== PBANKA_0214500 (IMP1-like protein, putative), Plasmodium berghei ==

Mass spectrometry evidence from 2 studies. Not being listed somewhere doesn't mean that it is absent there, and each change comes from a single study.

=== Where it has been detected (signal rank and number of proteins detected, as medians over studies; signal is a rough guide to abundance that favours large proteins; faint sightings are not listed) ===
* salivary gland (Anopheles gambiae with Plasmodium berghei): #690 of 3000 (1 study)
* zygotes: #700 of 1200 (1 study)

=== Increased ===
* Plasmodium berghei infection vs uninfected, in salivary glands of adult female Anopheles gambiae mosquitoes: quantified only in P. berghei infected (n=3)